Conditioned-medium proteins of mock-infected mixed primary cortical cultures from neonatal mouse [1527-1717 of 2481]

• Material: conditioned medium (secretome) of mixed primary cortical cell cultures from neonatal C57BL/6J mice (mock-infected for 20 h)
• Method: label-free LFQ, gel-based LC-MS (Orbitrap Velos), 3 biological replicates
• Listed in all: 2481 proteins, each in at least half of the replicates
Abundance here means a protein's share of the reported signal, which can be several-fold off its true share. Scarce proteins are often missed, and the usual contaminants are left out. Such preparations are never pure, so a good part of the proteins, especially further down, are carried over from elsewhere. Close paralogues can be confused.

• Prmt5 | 26 ppm, annotated in: cytoplasm and nucleus
• Cdh11 | 26 ppm, annotated in: cell membrane
• Thoc2 | 26 ppm, annotated in: nucleus and cytoplasm
• Rpp30 | 25 ppm, annotated in: nucleus and nucleolus
• Mgat5 | 25 ppm, annotated in: Golgi and perikaryon
• Bzw1 | 25 ppm
• Tmem106b | 25 ppm, annotated in: late endosome membrane and lysosome
• Satb2 | 25 ppm, annotated in: nucleus
• Isg15 | 25 ppm, annotated in: cytoplasm and secreted
• Cadm1 | 25 ppm, annotated in: cell membrane and synaptic cell membrane
• Hook3 | 25 ppm, annotated in: cytoplasm and cytoskeleton
• Zbtb8os | 25 ppm
• Crabp1 | 25 ppm, annotated in: cytoplasm
• Mesd | 25 ppm, annotated in: endoplasmic reticulum
• Cox6c | 25 ppm, annotated in: mitochondrion
• Mtcl3 | 25 ppm, annotated in: membrane
• Chd4 | 25 ppm, annotated in: nucleus and cytoplasm
• Gspt1/Gspt2 | 25 ppm
• Npm3 | 25 ppm, annotated in: nucleus and nucleolus
• Cluh | 25 ppm, annotated in: cytoplasm and cytoplasmic granule
• Mapk10/Mapk9 | 25 ppm, annotated in: cytoplasm and membrane
• Cnot7 | 25 ppm, annotated in: nucleus and cytoplasm
• Nsdhl | 25 ppm, annotated in: endoplasmic reticulum and lipid droplet
• Ube2o | 25 ppm, annotated in: cytoplasm and nucleus
• Dnmt1 | 25 ppm, annotated in: nucleus and cytoplasm
• Erc1 | 25 ppm, annotated in: cytoplasm and cytoskeleton
• Extl2 | 25 ppm, annotated in: endoplasmic reticulum
• Cfap20 | 24 ppm, annotated in: nucleus and cytoplasm
• Ranbp2 | 24 ppm, annotated in: nucleus and nuclear pore complex
• Lcp1 | 24 ppm, annotated in: cytoplasm and cytoskeleton
• Ago2 | 24 ppm, annotated in: cytoplasm and p-body
• Ssbp1 | 24 ppm, annotated in: mitochondrion
• Ppp1r12a | 24 ppm, annotated in: cytoplasm and cytoskeleton
• Stau1 | 24 ppm, annotated in: cytoplasm and rough endoplasmic reticulum
• Pym1 | 24 ppm, annotated in: cytoplasm and nucleus
• Wdr54 | 24 ppm, annotated in: vesicle and cytoplasm
• Bgn | 24 ppm, annotated in: secreted and extracellular space
• Pcdh17 | 24 ppm
• Nenf | 24 ppm, annotated in: secreted and extracellular space
• Git1 | 24 ppm, annotated in: cytoplasm and presynapse
• Itsn1 | 24 ppm, annotated in: endomembrane system and synapse
• Bola1 | 24 ppm, annotated in: mitochondrion
• Pdcd10 | 24 ppm, annotated in: cytoplasm and Golgi
• Eif5b | 24 ppm, annotated in: cytoplasm
• Btd | 23 ppm, annotated in: secreted and extracellular space
• Mta1 | 23 ppm, annotated in: nucleus and cytoplasm
• Xpo7 | 23 ppm, annotated in: cytoplasm and nucleus
• Adam22 | 23 ppm, annotated in: cell membrane and cell projection
• Arfip1 | 23 ppm, annotated in: Golgi
• Ggct | 23 ppm
• Minpp1 | 23 ppm, annotated in: endoplasmic reticulum and secreted
• Mphosph8 | 23 ppm, annotated in: nucleus and chromosome
• Srrt | 23 ppm, annotated in: nucleus and nucleoplasm
• Stat3 | 23 ppm, annotated in: cytoplasm and nucleus
• Acadl | 23 ppm, annotated in: mitochondrion
• Znf638 | 23 ppm, annotated in: nucleus
• Spen | 23 ppm, annotated in: nucleus
• Shroom2 | 23 ppm, annotated in: apical cell membrane and cell junction
• Rpl38 | 23 ppm, annotated in: cytoplasm
• Acbd3 | 23 ppm, annotated in: Golgi and mitochondrion
• Ppp3r1 | 23 ppm, annotated in: cytoplasm and cytosol
• Luzp2 | 23 ppm, annotated in: secreted
• Oxsr1 | 23 ppm, annotated in: cytoplasm
• Ccdc25 | 23 ppm, annotated in: cell membrane and endomembrane system
• Lama2 | 23 ppm, annotated in: secreted and extracellular space
• Hddc2 | 22 ppm
• Kiaa0319l | 22 ppm, annotated in: cytoplasmic granule membrane and Golgi
• Efnb3 | 22 ppm, annotated in: membrane
• Psmg1 | 22 ppm, annotated in: cytoplasm and endoplasmic reticulum
• Mtco2 | 22 ppm, annotated in: mitochondrion
• Bag3 | 22 ppm, annotated in: nucleus and cytoplasm
• Gemin5 | 22 ppm, annotated in: nucleus and nucleoplasm
• Kras | 22 ppm, annotated in: cell membrane and endomembrane system
• Arhgap1 | 22 ppm, annotated in: cytoplasm
• Mix23 | 22 ppm
• Dnaaf10 | 22 ppm, annotated in: dynein axonemal particle
• Ift22 | 22 ppm, annotated in: cell projection and cilium
• Cnp | 22 ppm, annotated in: membrane and melanosome
• Zfp947 | 22 ppm
• Wdr77 | 22 ppm, annotated in: nucleus and cytoplasm
• Epb41l3 | 22 ppm, annotated in: cytoplasm and cytoskeleton
• Sf3b5 | 22 ppm, annotated in: nucleus
• Iah1 | 22 ppm
• Vac14 | 22 ppm, annotated in: endosome membrane and microsome membrane
• Palm | 22 ppm, annotated in: cell membrane and cell projection
• Sh3gl2 | 22 ppm, annotated in: cytoplasm and membrane
• Astn1 | 22 ppm, annotated in: cell membrane and perikaryon
• Lamtor3 | 22 ppm, annotated in: late endosome membrane
• Ptpn11 | 22 ppm, annotated in: cytoplasm
• Map10 | 22 ppm, annotated in: cytoplasm and cytoskeleton
• Celf2 | 22 ppm, annotated in: nucleus and cytoplasm
• Pcdhga11 | 22 ppm
• Cdc5l | 22 ppm, annotated in: nucleus and cytoplasm
• Rab1b | 22 ppm, annotated in: cytoplasm and membrane
• Pef1 | 22 ppm, annotated in: cytoplasm and endoplasmic reticulum
• Septin6 | 22 ppm, annotated in: cytoplasm and cytoskeleton
• Gpd1l | 22 ppm, annotated in: cytoplasm
• Rnf114 | 22 ppm, annotated in: cytoplasm and nucleus
• Sltm | 22 ppm, annotated in: nucleus
• Padi2 | 21 ppm, annotated in: cytoplasm
• Hyou1 | 21 ppm, annotated in: endoplasmic reticulum
• Arl8a | 21 ppm, annotated in: late endosome membrane and lysosome
• Mta2 | 21 ppm, annotated in: nucleus
• Shtn1 | 21 ppm, annotated in: perikaryon and cell projection
• Ndrg3 | 21 ppm
• Pfdn6 | 21 ppm
• Brd3 | 21 ppm, annotated in: nucleus and chromosome
• Ppp1r21 | 21 ppm, annotated in: early endosome
• Rnaseh2b | 21 ppm, annotated in: nucleus
• Txn2 | 21 ppm, annotated in: mitochondrion
• Mtdh | 21 ppm, annotated in: endoplasmic reticulum and nucleus
• Acyp2 | 21 ppm
• Fam20c/Fam20a | 21 ppm, annotated in: Golgi and secreted
• Cul5 | 21 ppm, annotated in: nucleus
• Mia | 21 ppm, annotated in: secreted
• Slc38a3 | 21 ppm, annotated in: cell membrane and basolateral cell membrane
• Fam98b | 21 ppm, annotated in: nucleus and cytoplasm
• Necap2 | 21 ppm, annotated in: cytoplasmic vesicle and clathrin-coated vesicle membrane
• Birc6 | 21 ppm, annotated in: Golgi and endosome
• Hnrnpll | 21 ppm
• Strn3 | 20 ppm, annotated in: cytoplasm and membrane
• Rock2 | 20 ppm, annotated in: cytoplasm and cell membrane
• Rbx1 | 20 ppm, annotated in: cytoplasm and nucleus
• Fah | 20 ppm
• Adrm1 | 20 ppm, annotated in: cytoplasm and nucleus
• Loxl3 | 20 ppm, annotated in: secreted and extracellular space
• Atp6v1f | 20 ppm, annotated in: cytoplasmic vesicle and secretory vesicle
• Fuom | 20 ppm
• Nectin2 | 20 ppm, annotated in: cell membrane
• Agap3 | 20 ppm, annotated in: cytoplasm
• Cdh10 | 20 ppm, annotated in: cell membrane
• Sorbs2 | 20 ppm, annotated in: cytoplasm and perinuclear region
• Arhgap35 | 20 ppm, annotated in: cytoplasm and cytoskeleton
• Ppp2r5e | 20 ppm, annotated in: cytoplasm
• Uba5 | 20 ppm, annotated in: cytoplasm and nucleus
• Vstm2l | 20 ppm
• Iars2 | 20 ppm, annotated in: mitochondrion
• Gmppb | 20 ppm, annotated in: cytoplasm
• Gtf2f1 | 20 ppm, annotated in: nucleus
• Vps37b | 20 ppm, annotated in: late endosome membrane
• Smarcd1 | 20 ppm, annotated in: nucleus
• Metap2 | 20 ppm, annotated in: cytoplasm
• Fntb | 20 ppm
• Stag1 | 19 ppm, annotated in: nucleus and chromosome
• Dkk3 | 19 ppm, annotated in: secreted
• Nars1 | 19 ppm, annotated in: cytoplasm
• Cul4b | 19 ppm, annotated in: cytoplasm and nucleus
• Sec24b | 19 ppm
• Scrn2 | 19 ppm
• Vasn | 19 ppm, annotated in: membrane
• Prkar1a | 19 ppm, annotated in: cell membrane
• Rab21 | 19 ppm, annotated in: endoplasmic reticulum and Golgi
• Rwdd1 | 19 ppm
• Scpep1 | 19 ppm, annotated in: secreted
• Prps2 | 19 ppm
• Dnmt3a | 19 ppm, annotated in: nucleus and chromosome
• Cdh6 | 19 ppm, annotated in: cell membrane
• Ptgr2 | 19 ppm, annotated in: cytoplasm
• Tmod3 | 19 ppm, annotated in: cytoplasm and cytoskeleton
• Golm1 | 19 ppm, annotated in: Golgi
• Atp6v1g2 | 19 ppm, annotated in: melanosome and cytoplasmic vesicle
• Atxn2l | 19 ppm, annotated in: membrane and cytoplasm
• Sf3b6 | 19 ppm, annotated in: nucleus
• Pygl | 19 ppm, annotated in: cytoplasm and cytosol
• Oplah | 18 ppm, annotated in: cytoplasm and cytosol
• Adi1 | 18 ppm, annotated in: cytoplasm and nucleus
• Hepacam | 18 ppm, annotated in: cytoplasm and cell membrane
• Asf1a | 18 ppm, annotated in: nucleus and chromosome
• Dkc1 | 18 ppm, annotated in: nucleus and nucleolus
• Man2c1 | 18 ppm, annotated in: cytoplasm
• Ciapin1 | 18 ppm, annotated in: cytoplasm and nucleus
• Snx27 | 18 ppm, annotated in: early endosome membrane and cytoplasm
• Timm9 | 18 ppm, annotated in: mitochondrion
• Eipr1 | 18 ppm, annotated in: Golgi
• Gtf2i | 18 ppm, annotated in: cytoplasm and nucleus
• Srsf10 | 18 ppm, annotated in: nucleus
• Commd3 | 18 ppm, annotated in: cytoplasm and nucleus
• Pdlim4 | 18 ppm, annotated in: cytoplasm and cytoskeleton
• Dlg3 | 18 ppm
• Epn2 | 18 ppm, annotated in: cytoplasm
• Zc3h15 | 18 ppm, annotated in: cytoplasm and nucleus
• Thtpa | 18 ppm, annotated in: cytoplasm
• Igbp1 | 18 ppm, annotated in: cytoplasm
• Nudt9 | 18 ppm, annotated in: mitochondrion
• Chkb | 18 ppm
• Gng4 | 18 ppm, annotated in: cell membrane
• Tm9sf2 | 18 ppm, annotated in: endosome membrane and Golgi
• Mapk3 | 18 ppm, annotated in: cytoplasm and nucleus
• Mapk14 | 18 ppm, annotated in: cytoplasm and nucleus
• Aldh9a1 | 18 ppm, annotated in: cytoplasm and cytosol
• Calb1 | 18 ppm